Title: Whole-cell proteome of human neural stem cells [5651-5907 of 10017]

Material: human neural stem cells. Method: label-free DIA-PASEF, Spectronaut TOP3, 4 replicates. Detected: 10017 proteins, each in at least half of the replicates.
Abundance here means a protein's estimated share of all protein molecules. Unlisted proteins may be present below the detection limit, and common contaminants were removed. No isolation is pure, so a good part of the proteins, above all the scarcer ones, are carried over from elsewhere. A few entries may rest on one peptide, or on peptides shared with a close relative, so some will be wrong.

5651. Trafficking protein particle complex subunit 9 (TRAPPC9)  21 ppm, usual location: Golgi and endoplasmic reticulum
5652. Protocadherin gamma-C3 (PCDHGC3)  21 ppm, usual location: cell membrane
5653. E3 ubiquitin ligase RNF121 (RNF121)  21 ppm, usual location: endoplasmic reticulum
5654. Upstream-binding protein 1 (UBP1)  21 ppm, usual location: nucleus
5655. Egl nine homolog 1 (EGLN1)  21 ppm, usual location: cytoplasm and nucleus
5656. Serine/threonine-protein kinase A-Raf (ARAF)  21 ppm
5657. Ubiquitin-like protein 5 (UBL5)  21 ppm, usual location: cytoplasm and nucleus
5658. RNA exonuclease 4 (REXO4)  21 ppm, usual location: nucleus and nucleolus
5659. Transport and Golgi organization protein 6 homolog (TANGO6)  21 ppm, usual location: membrane
5660. Thioredoxin reductase 2, mitochondrial (TXNRD2)  21 ppm, usual location: mitochondrion
5661. Translocating chain-associated membrane protein 1 (TRAM1)  21 ppm, usual location: endoplasmic reticulum
5662. Centrosomal AT-AC splicing factor (CENATAC)  21 ppm, usual location: cytoplasm and cytoskeleton
5663. Vacuolar protein sorting-associated protein 37C (VPS37C)  21 ppm, usual location: late endosome membrane
5664. WD repeat domain phosphoinositide-interacting protein 3 (WDR45B)  21 ppm, usual location: preautophagosomal structure and lysosome
5665. Calcium release-activated calcium channel protein 1 (ORAI1)  21 ppm, usual location: cell membrane and basolateral cell membrane
5666. Nuclear envelope pore membrane protein POM 121C (POM121C)  21 ppm, usual location: nucleus and nuclear pore complex
5667. Nucleoporin NUP42 (NUP42)  21 ppm, usual location: nucleus and nuclear pore complex
5668. Transcription factor IIIB 90 kDa subunit (BRF1)  21 ppm, usual location: nucleus
5669. UPF0690 protein C1orf52 (C1orf52)  21 ppm
5670. SWI/SNF-related matrix-associated actin-dependent regulator of chromatin subfamily A-like protein 1 (SMARCAL1)  21 ppm, usual location: nucleus
5671. Protocadherin-16 (DCHS1)  21 ppm, usual location: cell membrane
5672. Transcription factor 7-like 1 (TCF7L1)  21 ppm, usual location: nucleus
5673. Necdin (NDN)  21 ppm, usual location: perikaryon and nucleus
5674. Golgi reassembly-stacking protein 1 (GORASP1)  21 ppm, usual location: Golgi and endoplasmic reticulum
5675. Ubinuclein-2 (UBN2)  21 ppm
5676. Kinesin-like protein KIF1C (KIF1C)  21 ppm, usual location: cytoplasm and cytoskeleton
5677. KAT8 regulatory NSL complex subunit 1 (KANSL1)  21 ppm, usual location: nucleus and chromosome
5678. E3 ubiquitin-protein ligase RNF167 (RNF167)  21 ppm, usual location: lysosome and endosome membrane
5679. Serine/threonine-protein kinase D1 (PRKD1)  21 ppm, usual location: cytoplasm and cell membrane
5680. Transcription factor AP-4 (TFAP4)  21 ppm, usual location: nucleus
5681. Podoplanin (PDPN)  21 ppm, usual location: membrane and cell projection
5682. Isoamyl acetate-hydrolyzing esterase 1 homolog (IAH1)  21 ppm
5683. Leucine-rich repeat-containing protein 42 (LRRC42)  21 ppm
5684. Protein lin-37 homolog (LIN37)  21 ppm
5685. Intraflagellar transport protein 172 homolog (IFT172)  21 ppm, usual location: cell projection and cilium
5686. ATP-dependent RNA helicase DDX55 (DDX55)  21 ppm, usual location: nucleus and nucleoplasm
5687. E3 ubiquitin-protein ligase HERC2 (HERC2)  21 ppm, usual location: cytoplasm and cytoskeleton
5688. Apoptosis regulatory protein Siva (SIVA1)  21 ppm, usual location: cytoplasm and nucleus
5689. Myotubularin-related protein 13 (SBF2)  21 ppm, usual location: cytoplasm and perinuclear region
5690. Protocadherin alpha-3 (PCDHA3)  21 ppm, usual location: cell membrane
5691. Transmembrane protein 88 (TMEM88)  21 ppm, usual location: cell membrane
5692. Dynein light chain Tctex-type protein 2B (DYNLT2B)  21 ppm, usual location: dynein axonemal particle
5693. Signal peptide peptidase-like 2A (SPPL2A)  21 ppm, usual location: late endosome membrane and lysosome
5694. Peroxisomal acyl-coenzyme A oxidase 3 (ACOX3)  21 ppm, usual location: peroxisome
5695. 1-acylglycerol-3-phosphate O-acyltransferase ABHD5 (ABHD5)  21 ppm, usual location: cytoplasm and lipid droplet
5696. Pleckstrin homology domain-containing family G member 1 (PLEKHG1)  21 ppm
5697. GRIP and coiled-coil domain-containing protein 1 (GCC1)  21 ppm, usual location: cytoplasm and Golgi
5698. Partitioning defective 6 homolog gamma (PARD6G)  21 ppm, usual location: cytoplasm and cell membrane
5699. Denticleless protein homolog (DTL)  21 ppm, usual location: nucleus and cytoplasm
5700. Protein YIPF3 (YIPF3)  21 ppm, usual location: cell membrane and cytoplasm
5701. Myb/SANT-like DNA-binding domain-containing protein 2 (MSANTD2)  21 ppm
5702. Centrosomal protein of 85 kDa-like (CEP85L)  21 ppm, seen in 3 of 4, usual location: cytoplasm and cytoskeleton
5703. Prostaglandin reductase 3 (PTGR3)  21 ppm, usual location: peroxisome
5704. Tubulin--tyrosine ligase (TTL)  21 ppm
5705. Numb-like protein (NUMBL)  21 ppm, usual location: cytoplasm
5706. Anthrax toxin receptor 2 (ANTXR2)  21 ppm, usual location: cell membrane and endoplasmic reticulum
5707. Proton-activated chloride channel (PACC1)  21 ppm, usual location: cell membrane
5708. Lysine-specific demethylase RSBN1L (RSBN1L)  21 ppm, usual location: nucleus
5709. Oxysterol-binding protein-related protein 5 (OSBPL5)  21 ppm, usual location: endoplasmic reticulum
5710. Programmed cell death protein 2 (PDCD2)  21 ppm, usual location: nucleus
5711. rRNA methyltransferase 2, mitochondrial (MRM2)  21 ppm, usual location: mitochondrion
5712. Single-stranded DNA-binding protein 4 (SSBP4)  21 ppm, usual location: nucleus
5713. Ankyrin repeat domain-containing protein 40 (ANKRD40)  21 ppm
5714. Exocyst complex component 6 (EXOC6)  21 ppm, usual location: cytoplasm and perinuclear region
5715. Semaphorin-4B (SEMA4B)  21 ppm, usual location: membrane
5716. Collagen alpha-1(IV) chain (COL4A1)  21 ppm, usual location: secreted and extracellular space
5717. Zinc transporter 6 (SLC30A6)  21 ppm, usual location: Golgi
5718. Zinc finger protein 841 (ZNF841)  21 ppm, usual location: nucleus
5719. Palmitoyltransferase ZDHHC7 (ZDHHC7)  21 ppm, usual location: Golgi
5720. Elongator complex protein 5 (ELP5)  21 ppm, usual location: nucleus and cytoplasm
5721. Peroxisomal biogenesis factor 3 (PEX3)  21 ppm, usual location: peroxisome
5722. BET1-like protein (BET1L)  21 ppm, usual location: Golgi
5723. Fizzy-related protein homolog (FZR1)  21 ppm, usual location: nucleus and cytoplasm
5724. Centromere protein Q (CENPQ)  21 ppm, usual location: nucleus and chromosome
5725. YTH domain-containing protein 1 (YTHDC1)  21 ppm, usual location: nucleus
5726. Male-enhanced antigen 1 (MEA1)  21 ppm
5727. Ribosome-recycling factor, mitochondrial (MRRF)  21 ppm, usual location: mitochondrion
5728. Histone acetyltransferase KAT6A (KAT6A)  21 ppm, usual location: nucleus and nucleolus
5729. Complex I assembly factor TMEM126B, mitochondrial (TMEM126B)  21 ppm, usual location: mitochondrion
5730. Ral GTPase-activating protein subunit alpha-1 (RALGAPA1)  21 ppm, usual location: cytoplasm and nucleus
5731. Plasmanylethanolamine desaturase 1 (PEDS1)  21 ppm, usual location: endoplasmic reticulum
5732. Zinc finger CCCH domain-containing protein 6 (ZC3H6)  21 ppm
5733. CDP-diacylglycerol--glycerol-3-phosphate 3-phosphatidyltransferase, mitochondrial (PGS1)  21 ppm, usual location: mitochondrion
5734. Inositol-tetrakisphosphate 1-kinase (ITPK1)  21 ppm
5735. Receptor expression-enhancing protein 6 (REEP6)  21 ppm, usual location: endoplasmic reticulum and cytoplasmic vesicle
5736. Ubiquitin carboxyl-terminal hydrolase 20 (USP20)  21 ppm, usual location: cytoplasm and endoplasmic reticulum
5737. Zinc finger protein 800 (ZNF800)  21 ppm, usual location: nucleus
5738. AP2-associated protein kinase 1 (AAK1)  21 ppm, usual location: cell membrane and membrane
5739. Adenylyltransferase and sulfurtransferase MOCS3 (MOCS3)  21 ppm, usual location: cytoplasm and cytosol
5740. Polyhomeotic-like protein 1 (PHC1)  21 ppm, usual location: nucleus
5741. NF-kappa-B inhibitor-interacting Ras-like protein 2 (NKIRAS2)  21 ppm, usual location: cytoplasm
5742. Nuclease EXOG, mitochondrial (EXOG)  21 ppm, usual location: mitochondrion
5743. PDZ and LIM domain protein 3 (PDLIM3)  21 ppm, usual location: cytoplasm and myofibril
5744. Disintegrin and metalloproteinase domain-containing protein 15 (ADAM15)  20 ppm, usual location: endomembrane system and cell junction
5745. Putative zinc finger protein 730 (ZNF730)  20 ppm, usual location: nucleus
5746. Pantothenate kinase 1 (PANK1)  20 ppm, usual location: cytoplasm and nucleus
5747. Lymphocyte antigen 75 (LY75)  20 ppm, usual location: membrane
5748. Tripartite motif-containing protein 26 (TRIM26)  20 ppm, usual location: cytoplasm and nucleus
5749. Tripartite motif-containing protein 59 (TRIM59)  20 ppm, usual location: endoplasmic reticulum
5750. Neuroligin-1 (NLGN1)  20 ppm, usual location: cell membrane and postsynaptic density
5751. Procollagen-lysine,2-oxoglutarate 5-dioxygenase 2 (PLOD2)  20 ppm, usual location: rough endoplasmic reticulum membrane
5752. Transcription factor Sp1 (SP1)  20 ppm, usual location: nucleus and cytoplasm
5753. Nexilin (NEXN)  20 ppm, usual location: cytoplasm and cytoskeleton
5754. Plasma alpha-L-fucosidase (FUCA2)  20 ppm, usual location: secreted
5755. PAXIP1-associated glutamate-rich protein 1 (PAGR1)  20 ppm, usual location: nucleus
5756. Eukaryotic translation initiation factor 4E-binding protein 1 (EIF4EBP1)  20 ppm, usual location: cytoplasm and nucleus
5757. Ribonuclease P protein subunit p14 (RPP14)  20 ppm, usual location: nucleus and nucleolus
5758. OTU domain-containing protein 5 (OTUD5)  20 ppm, usual location: nucleus
5759. Reduced folate transporter (SLC19A1)  20 ppm, usual location: cell membrane and apical cell membrane
5760. Serine/threonine-protein kinase B-raf (BRAF)  20 ppm, usual location: nucleus and cytoplasm
5761. Nebulette (NEBL)  20 ppm, usual location: cytoplasm
5762. CBY1-interacting BAR domain-containing protein 1 (CIBAR1)  20 ppm, usual location: cytoplasm and cytoskeleton
5763. Ubiquitin carboxyl-terminal hydrolase 4 (USP4)  20 ppm, usual location: cytoplasm and nucleus
5764. Activating molecule in BECN1-regulated autophagy protein 1 (AMBRA1)  20 ppm, usual location: endoplasmic reticulum and cytoplasm
5765. Membrane-bound glycerophospholipid O-acyltransferase 2 (MBOAT2)  20 ppm, usual location: endoplasmic reticulum
5766. Suppressor APC domain-containing protein 2 (SAPCD2)  20 ppm, usual location: cytoplasm and nucleus
5767. Krueppel-like factor 16 (KLF16)  20 ppm, usual location: nucleus
5768. Angiomotin-like protein 2 (AMOTL2)  20 ppm, usual location: recycling endosome and cytoplasm
5769. Polycomb group RING finger protein 6 (PCGF6)  20 ppm, usual location: nucleus
5770. Rho-related GTP-binding protein RhoE (RND3)  20 ppm, usual location: Golgi
5771. Protein FAN (NSMAF)  20 ppm
5772. Developmental pluripotency-associated protein 4 (DPPA4)  20 ppm, usual location: nucleus
5773. Proton-transporting V-type ATPase complex assembly regulator TMEM9 (TMEM9)  20 ppm, usual location: lysosome and late endosome membrane
5774. tRNA (guanine-N(7)-)-methyltransferase (METTL1)  20 ppm, usual location: nucleus
5775. Zinc finger protein 770 (ZNF770)  20 ppm, usual location: nucleus
5776. Protein rogdi homolog (ROGDI)  20 ppm, usual location: nucleus and presynapse
5777. Transcriptional regulator ATRX (ATRX)  20 ppm, usual location: nucleus and chromosome
5778. Protocadherin beta-2 (PCDHB2)  20 ppm, usual location: cell membrane
5779. Cytochrome b5 reductase 4 (CYB5R4)  20 ppm, usual location: endoplasmic reticulum
5780. Sodium-coupled neutral amino acid symporter 1 (SLC38A1)  20 ppm, usual location: cell membrane
5781. E3 ubiquitin-protein ligase RNF25 (RNF25)  20 ppm, usual location: cytoplasm
5782. Cytoplasmic phosphatidylinositol transfer protein 1 (PITPNC1)  20 ppm, usual location: cytoplasm
5783. Neutral amino acid transporter A (SLC1A4)  20 ppm, usual location: membrane and melanosome
5784. Alsin (ALS2)  20 ppm
5785. Low-density lipoprotein receptor-related protein 6 (LRP6)  20 ppm, usual location: cell membrane and endoplasmic reticulum
5786. DnaJ homolog subfamily C member 14 (DNAJC14)  20 ppm, usual location: endoplasmic reticulum
5787. WD repeat-containing protein 20 (WDR20)  20 ppm, usual location: cytoplasm and nucleus
5788. Zinc finger CCCH domain-containing protein 8 (ZC3H8)  20 ppm, usual location: nucleus
5789. G-protein coupled receptor family C group 5 member C (GPRC5C)  20 ppm, usual location: cell membrane and cytoplasmic vesicle membrane
5790. Ras-related protein Rab-31 (RAB31)  20 ppm, usual location: Golgi and early endosome
5791. BAG family molecular chaperone regulator 1 (BAG1)  20 ppm, usual location: nucleus and cytoplasm
5792. Protein angel homolog 2 (ANGEL2)  20 ppm
5793. WD repeat-containing protein 44 (WDR44)  20 ppm, usual location: cytoplasm and cytosol
5794. MBT domain-containing protein 1 (MBTD1)  20 ppm, usual location: nucleus and chromosome
5795. GATOR2 complex protein WDR59 (WDR59)  20 ppm, usual location: lysosome
5796. Wee1-like protein kinase (WEE1)  20 ppm, usual location: nucleus
5797. Alpha-actinin-3 (ACTN3)  20 ppm
5798. Zinc finger and BTB domain-containing protein 43 (ZBTB43)  20 ppm, usual location: nucleus
5799. Zinc finger protein 8 (ZNF8)  20 ppm, usual location: nucleus
5800. Protein FAM76B (FAM76B)  20 ppm, usual location: nucleus
5801. Protein lin-7 homolog A (LIN7A)  20 ppm, usual location: cell membrane and basolateral cell membrane
5802. Myotubularin-related protein 12 (MTMR12)  20 ppm, usual location: cytoplasm and sarcoplasmic reticulum
5803. Hormonally up-regulated neu tumor-associated kinase (HUNK)  20 ppm, seen in 3 of 4
5804. Protein FAM32A (FAM32A)  20 ppm, usual location: nucleus
5805. Transmembrane protein 181 (TMEM181)  20 ppm, usual location: membrane
5806. Polypeptide N-acetylgalactosaminyltransferase 16 (GALNT16)  20 ppm, usual location: Golgi
5807. Calpain-7 (CAPN7)  20 ppm, usual location: nucleus
5808. Serine protease 23 (PRSS23)  20 ppm, usual location: secreted
5809. Zinc finger protein 649 (ZNF649)  20 ppm, usual location: nucleus
5810. Type II inositol 1,4,5-trisphosphate 5-phosphatase (INPP5B)  20 ppm, usual location: cytoplasm and cytosol
5811. Beta/gamma crystallin domain-containing protein 2 (CRYBG2)  20 ppm, seen in 3 of 4
5812. Phospholipid phosphatase-related protein type 3 (PLPPR3)  20 ppm, usual location: membrane
5813. Transcriptional protein SWT1 (SWT1)  20 ppm, seen in 3 of 4
5814. Roundabout homolog 1 (ROBO1)  20 ppm, usual location: cell membrane and cell projection
5815. Kelch domain-containing protein 8B (KLHDC8B)  20 ppm, usual location: cytoplasm and midbody
5816. NHS-like protein 1 (NHSL1)  20 ppm
5817. Latent-transforming growth factor beta-binding protein 1 (LTBP1)  20 ppm, usual location: secreted and extracellular space
5818. tRNA methyltransferase 10 homolog A (TRMT10A)  20 ppm, usual location: nucleus and nucleolus
5819. Inositol hexakisphosphate kinase 1 (IP6K1)  20 ppm, usual location: cytoplasm and nucleus
5820. Cytoplasmic dynein 2 light intermediate chain 1 (DYNC2LI1)  20 ppm, usual location: Golgi and cytoplasm
5821. Tight junction protein ZO-3 (TJP3)  20 ppm, usual location: cell membrane and cell junction
5822. Hamartin (TSC1)  20 ppm, usual location: lysosome and cytoplasm
5823. Sorting nexin-30 (SNX30)  20 ppm, usual location: early endosome membrane
5824. Myotrophin (MTPN)  20 ppm, usual location: cytoplasm and nucleus
5825. BTB/POZ domain-containing adapter for CUL3-mediated RhoA degradation protein 3 (KCTD10)  20 ppm, usual location: nucleus
5826. Large neutral amino acids transporter small subunit 4 (SLC43A2)  20 ppm, usual location: cell membrane and basolateral cell membrane
5827. Ena/VASP-like protein (EVL)  20 ppm, usual location: cytoplasm and cytoskeleton
5828. Leucine-rich repeat-containing protein 58 (LRRC58)  20 ppm, seen in 3 of 4
5829. Isobutyryl-CoA dehydrogenase, mitochondrial (ACAD8)  20 ppm, usual location: mitochondrion
5830. CDK-activating kinase assembly factor MAT1 (MNAT1)  20 ppm, usual location: nucleus
5831. Apoptotic protease-activating factor 1 (APAF1)  20 ppm, usual location: cytoplasm
5832. Intron Large complex component GCFC2 (GCFC2)  20 ppm, usual location: nucleus and nucleoplasm
5833. RNA/RNP complex-1-interacting phosphatase (DUSP11)  20 ppm, usual location: nucleus
5834. MOB kinase activator 3B (MOB3B)  20 ppm
5835. Dynein axonemal assembly factor 6 (DNAAF6)  20 ppm, usual location: cytoplasm and Golgi
5836. Adenylosuccinate synthetase isozyme 1 (ADSS1)  20 ppm, usual location: cytoplasm
5837. Formylglycine-generating enzyme (SUMF1)  20 ppm, usual location: endoplasmic reticulum
5838. Protein Abitram (ABITRAM)  20 ppm, usual location: nucleus and cell projection
5839. Zinc finger protein 354C (ZNF354C)  20 ppm, usual location: nucleus and cytoplasm
5840. BSD domain-containing protein 1 (BSDC1)  20 ppm
5841. Folate receptor alpha (FOLR1)  20 ppm, usual location: cell membrane and apical cell membrane
5842. Serine/threonine-protein kinase Nek6 (NEK6)  20 ppm, usual location: cytoplasm and nucleus
5843. Uncharacterized protein C14orf119 (C14orf119)  20 ppm, usual location: mitochondrion
5844. Histone deacetylase 7 (HDAC7)  20 ppm, usual location: nucleus and cytoplasm
5845. Arf-GAP with SH3 domain, ANK repeat and PH domain-containing protein 2 (ASAP2)  20 ppm, usual location: cytoplasm and Golgi
5846. Protein FRA10AC1 (FRA10AC1)  20 ppm, usual location: nucleus
5847. BRCA1-associated RING domain protein 1 (BARD1)  20 ppm, usual location: nucleus
5848. Protein kinase C alpha type (PRKCA)  20 ppm, usual location: cytoplasm and cell membrane
5849. Deoxyribonuclease-2-alpha (DNASE2)  20 ppm, usual location: lysosome
5850. N-alpha-acetyltransferase 20 (NAA20)  20 ppm, usual location: cytoplasm and nucleus
5851. Mitochondrial potassium channel ATP-binding subunit (ABCB8)  20 ppm, usual location: mitochondrion
5852. F-box only protein 28 (FBXO28)  20 ppm, usual location: chromosome and centromere
5853. Zinc finger protein 62 homolog (ZFP62)  20 ppm, usual location: nucleus
5854. G protein pathway suppressor 2 (GPS2)  20 ppm, usual location: nucleus and mitochondrion
5855. AN1-type zinc finger protein 1 (ZFAND1)  20 ppm, usual location: cytoplasm and stress granule
5856. Pyridoxine-5'-phosphate oxidase (PNPO)  20 ppm
5857. WD repeat-containing protein 7 (WDR7)  20 ppm
5858. TBC domain-containing protein kinase-like protein (TBCK)  20 ppm, usual location: cytoplasm and cytoskeleton
5859. Protein N-terminal glutamine amidohydrolase (NTAQ1)  20 ppm, usual location: cytoplasm and cytosol
5860. A-kinase anchor protein 11 (AKAP11)  20 ppm, usual location: cytoplasm and cytoskeleton
5861. Uncharacterized protein C1orf122 (C1orf122)  20 ppm
5862. Tetratricopeptide repeat protein 14 (TTC14)  20 ppm
5863. Protein NDRG2 (NDRG2)  20 ppm, usual location: cytoplasm and perinuclear region
5864. Tectonic-2 (TCTN2)  20 ppm, usual location: membrane and cytoplasm
5865. mRNA (2'-O-methyladenosine-N(6)-)-methyltransferase (PCIF1)  20 ppm, usual location: nucleus
5866. m7GpppN-mRNA hydrolase (DCP2)  20 ppm, usual location: cytoplasm and p-body
5867. Histone acetyltransferase KAT2B (KAT2B)  20 ppm, usual location: nucleus and cytoplasm
5868. Lysine-specific demethylase 2A (KDM2A)  20 ppm, usual location: nucleus and nucleoplasm
5869. Serine/threonine-protein kinase Nek3 (NEK3)  20 ppm, usual location: cytoplasm and cell projection
5870. Protocadherin gamma-B7 (PCDHGB7)  20 ppm, usual location: cell membrane
5871. Voltage-gated hydrogen channel 1 (HVCN1)  20 ppm, usual location: cell membrane and apical cell membrane
5872. MFS-type transporter SLC18B1 (SLC18B1)  20 ppm, usual location: cytoplasmic vesicle and secretory vesicle membrane
5873. Spindlin-1 (SPIN1)  20 ppm, usual location: nucleus and nucleolus
5874. DmX-like protein 2 (DMXL2)  20 ppm, usual location: cytoplasmic vesicle and secretory vesicle
5875. Surfeit locus protein 2 (SURF2)  20 ppm
5876. SPATS2-like protein (SPATS2L)  20 ppm, usual location: cytoplasm and nucleus
5877. Zinc finger protein 564 (ZNF564)  20 ppm, usual location: nucleus
5878. Chromatin assembly factor 1 subunit A (CHAF1A)  20 ppm, usual location: nucleus
5879. Proteinase-activated receptor 1 (F2R)  20 ppm, usual location: cell membrane
5880. Chromodomain-helicase-DNA-binding protein 9 (CHD9)  20 ppm, usual location: cytoplasm and nucleus
5881. Transcription termination factor 2 (TTF2)  20 ppm, usual location: cytoplasm and nucleus
5882. Sorting nexin-11 (SNX11)  20 ppm, usual location: cell membrane and endosome
5883. Protein kinase C and casein kinase substrate in neurons protein 3 (PACSIN3)  20 ppm, usual location: cytoplasm and cell membrane
5884. Receptor for retinol uptake STRA6 (STRA6)  20 ppm, usual location: cell membrane
5885. Peregrin (BRPF1)  20 ppm, usual location: nucleus and chromosome
5886. Nuclear receptor coactivator 6 (NCOA6)  20 ppm, usual location: nucleus
5887. Thialysine N-epsilon-acetyltransferase (SAT2)  19 ppm, usual location: cytoplasm
5888. COMM domain-containing protein 6 (COMMD6)  19 ppm, usual location: nucleus and cytoplasm
5889. Pleckstrin homology domain-containing family G member 2 (PLEKHG2)  19 ppm
5890. Immunoglobulin superfamily DCC subclass member 4 (IGDCC4)  19 ppm, usual location: cell membrane
5891. Protein Mis18-beta (OIP5)  19 ppm, usual location: nucleus and chromosome
5892. Hephaestin (HEPH)  19 ppm, usual location: basolateral cell membrane
5893. Histone-lysine N-methyltransferase 2D (KMT2D)  19 ppm, usual location: nucleus
5894. Serine/threonine-protein kinase Nek1 (NEK1)  19 ppm, usual location: nucleus and cytoplasm
5895. Rab9 effector protein with kelch motifs (RABEPK)  19 ppm, usual location: cytoplasm and endosome membrane
5896. Ribosome assembly protein METTL17, mitochondrial (METTL17)  19 ppm, usual location: mitochondrion
5897. Epidermal growth factor receptor (EGFR)  19 ppm, usual location: cell membrane and endoplasmic reticulum
5898. Mitochondrial protein C2orf69 (C2orf69)  19 ppm, usual location: mitochondrion
5899. N-acetylated-alpha-linked acidic dipeptidase 2 (NAALAD2)  19 ppm, usual location: cell membrane
5900. Trafficking protein particle complex subunit 6B (TRAPPC6B)  19 ppm, usual location: Golgi and endoplasmic reticulum
5901. Kelch-like protein 7 (KLHL7)  19 ppm, usual location: nucleus and cytoplasm
5902. TATA element modulatory factor (TMF1)  19 ppm, usual location: cytoplasm and nucleus
5903. Rhophilin-2 (RHPN2)  19 ppm, usual location: cytoplasm and perinuclear region
5904. Protein MEMO1 (MEMO1)  19 ppm
5905. Lysozyme C (LYZ)  19 ppm, usual location: secreted
5906. RING-type E3 ubiquitin-protein ligase PPIL2 (PPIL2)  19 ppm, usual location: nucleus
5907. BMP-2-inducible protein kinase (BMP2K)  19 ppm, usual location: nucleus